## purL – Phosphoribosylformylglycinamidine synthase subunit PurL in Zymomonas mobilis

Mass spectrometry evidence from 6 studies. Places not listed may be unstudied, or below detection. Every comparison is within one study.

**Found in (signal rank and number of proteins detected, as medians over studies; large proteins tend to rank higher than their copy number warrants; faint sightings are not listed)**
- cultured cells	rank 160 of 1500 (6 studies, 100 to 270)

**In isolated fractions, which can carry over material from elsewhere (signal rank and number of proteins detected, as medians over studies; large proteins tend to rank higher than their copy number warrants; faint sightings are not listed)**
- cultured cells, culture medium	rank 190 of 1200 (1 study)

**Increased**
- Zymomonas mobilis ZM4 cultures grown anaerobically | 50% hydrolysate vs minimal medium | 1.6-fold (n=3)
- Zymomonas mobilis ZM4 cultures grown anaerobically | 100% hydrolysate vs minimal medium | 1.6-fold (n=3)

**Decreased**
- cell pellets of Zymomonas mobilis ZM4 expressing Caulobacter crescentus glycosyl hydrolase GH3 | cellobiose-adapted growth vs glucose growth | 1.6-fold (n=3)
- extracellular fraction (culture supernatant) of Zymomonas mobilis ZM4 expressing Caulobacter crescentus glycosyl hydrolase GH3 | cellobiose-adapted growth vs glucose growth | 2.3-fold (n=3)
- extracellular fraction (culture supernatant) of Zymomonas mobilis ZM4 expressing Caulobacter crescentus glycosyl hydrolase GH3 | sucrose-adapted growth vs glucose growth | 1.9-fold (n=3)
- Zymomonas mobilis ZM4 cultures grown anaerobically | 0.3 M ethanol vs untreated minimal medium | 1.7-fold (n=3)
- Zymomonas mobilis ZM4 cultures grown anaerobically | 0.6 M ethanol vs untreated minimal medium | 1.5-fold (n=3)
- Zymomonas mobilis ZM4 cultures grown anaerobically | 0.15 M isobutanol vs untreated minimal medium | 1.5-fold (n=4)